# KIN (Kin17 DNA and RNA binding protein) in Gallus gallus

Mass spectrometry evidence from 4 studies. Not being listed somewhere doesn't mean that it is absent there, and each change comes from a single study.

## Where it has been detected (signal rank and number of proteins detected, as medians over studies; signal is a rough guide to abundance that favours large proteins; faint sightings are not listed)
  liver; rank 700 of 5300 (1 study)
  DT40 cells; rank 3100 of 6100 (1 study)
  midbrain; rank 3200 of 5800 (1 study)
  bursa of Fabricius (Gallus gallus with Reticuloendotheliosis virus); rank 3800 of 5600 (1 study)